Proteome of sorted mouse peritoneal mast cells (1 to 204 of 4696)

Mast cells are tissue-resident immune cells whose secretory granules store proteases, proteoglycans and amines that are released on activation. Connective tissue-type mast cells were isolated from the peritoneal cavity of wild-type C57BL/6 mice by cell sorting, and their whole-cell proteome was measured.

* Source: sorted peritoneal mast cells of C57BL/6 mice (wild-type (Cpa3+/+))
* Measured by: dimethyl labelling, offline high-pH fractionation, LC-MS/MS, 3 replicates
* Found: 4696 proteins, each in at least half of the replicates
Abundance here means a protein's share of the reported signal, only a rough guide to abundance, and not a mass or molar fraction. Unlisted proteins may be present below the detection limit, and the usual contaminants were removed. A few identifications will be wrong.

* Cpa3 | 15%
* Cma1 | 12%
* Mcpt4 | 6.5%
* Vim | 2.9%
* Tpsb2 | 2.3%
* Actg1 | 2%
* H4c1 | 1.8%
* Serpinb1a | 1.7%
* Hexb | 1.2%
* H3-3a/H3c2/H3c1/… | 0.9%
* Hist1h2bp/H2bc12/H2bc4/… | 0.8%
* Ldha | 0.76%
* Vwa5a | 0.71%
* Mcpt3 | 0.71%
* Ahnak | 0.69%
* Hspa8 | 0.61%
* Plec | 0.56%
* Eef1a1 | 0.55%
* Anxa6 | 0.5%
* Msn | 0.5%
* Iqgap1 | 0.49%
* Tln1 | 0.48%
* Lgals1 | 0.46%
* Cd63 | 0.46%
* Gapdhrt | 0.41%
* Aldoa | 0.4%
* Ywhaz | 0.38%
* Lmna | 0.37%
* Pdia3 | 0.37%
* Myh9 | 0.36%
* Ppia | 0.34%
* Lcp1 | 0.33%
* H2ac12/H2aj/H2ac20/… | 0.33%
* Hspa5 | 0.32%
* Glud1 | 0.32%
* Hsp90ab1 | 0.32%
* Sod1 | 0.31%
* Basp1 | 0.3%
* Lmnb1 | 0.29%
* Rps27a/Uba52/Ubb/… | 0.29%
* Ftl1 | 0.28%
* Tagln2 | 0.27%
* Sptan1 | 0.27%
* Rac2 | 0.26%
* Ywhae | 0.24%
* Atp5f1a | 0.24%
* Pfn1 | 0.24%
* Gstm1 | 0.24%
* Vat1 | 0.23%
* Flnb | 0.23%
* Sptbn1 | 0.22%
* P4hb | 0.22%
* Eno1 | 0.21%
* Atp5f1b | 0.21%
* Dpysl2 | 0.21%
* Ttr | 0.21%
* Tkt | 0.2%
* Hk1 | 0.2%
* Maob | 0.2%
* Padi4 | 0.2%
* Ywhab | 0.19%
* Calr | 0.19%
* Anxa5 | 0.18%
* Capg | 0.18%
* Vcl | 0.18%
* Pkm | 0.17%
* Tpi1 | 0.17%
* Hsp90b1 | 0.16%
* Mdh1 | 0.16%
* Slc25a5 | 0.15%
* Anxa1 | 0.15%
* Tpm3-rs7 | 0.15%
* Nme2 | 0.14%
* Cap1 | 0.14%
* H1-4 | 0.14%
* Niban2 | 0.14%
* Eef1d | 0.14%
* Akr1b1 | 0.13%
* Cyb5a | 0.13%
* Vcp | 0.13%
* Capzb | 0.13%
* Prdx1 | 0.13%
* Dync1h1 | 0.13%
* Cotl1 | 0.12%
* Mdh2 | 0.12%
* Serpinb6 | 0.12%
* Cltc | 0.12%
* Flna | 0.12%
* Esyt1 | 0.12%
* Myl6 | 0.12%
* Uba1 | 0.12%
* Tubb4b/Tubb4a | 0.12%
* Hnrnpk | 0.12%
* Actn4 | 0.11%
* Fth1 | 0.11%
* Clic1 | 0.11%
* Gnai2 | 0.11%
* Ahcy | 0.11%
* Hsp90aa1 | 0.11%
* Atp2a3 | 0.11%
* Anp32a | 0.11%
* Arhgdib | 0.11%
* Taldo1 | 0.11%
* Serpina1d | 0.1%
* Prss34 | 0.1%
* Eef2 | 0.1%
* Alox5 | 0.1%
* Pdia4 | 0.099%
* Cct8 | 0.099%
* Aldh2 | 0.098%
* Pla2g7 | 0.097%
* Aco2 | 0.097%
* Ywhah | 0.094%
* Ctsg | 0.093%
* Ywhaq | 0.092%
* Ppib | 0.091%
* Gdi2 | 0.091%
* Rab27b | 0.091%
* Coro7 | 0.09%
* Pgk1 | 0.085%
* Lgals3bp | 0.085%
* Rplp2 | 0.083%
* Rab44 | 0.082%
* Prkar1a | 0.082%
* Eea1 | 0.082%
* Psme1 | 0.081%
* Wdr1 | 0.08%
* Hspd1 | 0.08%
* Niban1 | 0.079%
* Canx | 0.079%
* Hnrnpa2b1 | 0.079%
* Anpep | 0.079%
* Rhoa | 0.078%
* Clip2 | 0.078%
* Pgam1 | 0.077%
* Pdxk | 0.076%
* Myh4 | 0.076%
* Tuba1c | 0.075%
* Usp5 | 0.074%
* Numa1 | 0.074%
* Park7 | 0.073%
* Rab11b/Rab11a | 0.073%
* Cpt1a | 0.073%
* Bcap31 | 0.073%
* Nsf | 0.073%
* Sfpq | 0.073%
* Macroh2a1 | 0.071%
* Alox15 | 0.071%
* Idh2 | 0.071%
* Fermt3 | 0.07%
* Rps18 | 0.07%
* Adk | 0.07%
* Rps3 | 0.07%
* Psap | 0.07%
* Gapvd1 | 0.069%
* Lamp1 | 0.069%
* Anxa11 | 0.068%
* Hspa9 | 0.068%
* H2az2/H2az1 | 0.068%
* Cfl1 | 0.067%
* Idh1 | 0.067%
* Septin11 | 0.067%
* Asph | 0.067%
* Hspa4 | 0.067%
* Fn1 | 0.067%
* Smc3 | 0.066%
* Immt | 0.066%
* Sri | 0.066%
* Krt19 | 0.066%
* Blvrb | 0.066%
* Inpp5d | 0.065%
* Dock2 | 0.065%
* Ttn | 0.063%
* Ptpn6 | 0.063%
* Coro1a | 0.062%
* Septin2 | 0.062%
* Ahnak2 | 0.062%
* Rps3a | 0.061%
* Hnrnpu | 0.061%
* Rnh1 | 0.061%
* Gpx1 | 0.06%
* Arhgdia | 0.06%
* Pa2g4 | 0.058%
* Rpsa | 0.058%
* Rps2 | 0.058%
* Hbb-b1 | 0.058%
* Hp1bp3 | 0.058%
* Gm7293 | 0.058%
* Pcbp1 | 0.057%
* Septin9 | 0.057%
* Slc3a2 | 0.057%
* Acly | 0.057%
* Atp1a1 | 0.056%
* Sfn | 0.055%
* Rpl7a | 0.055%
* Ncl | 0.055%
* Grn | 0.054%
* Pygl | 0.054%
* Lmnb2 | 0.054%
* Vars1 | 0.054%
* Vamp8 | 0.053%
* Cct2 | 0.053%
* Rab32 | 0.053%
* Smc1a | 0.052%

The list is headed by the granule proteases typical of connective tissue mast cells: carboxypeptidase A3, chymase (Cma1), mast cell protease 4 and tryptase beta-2, with mast cell protease 3 also high. The lysosomal enzyme beta-hexosaminidase and the granule membrane tetraspanin CD63 also rank highly, in line with the large granule compartment of these cells.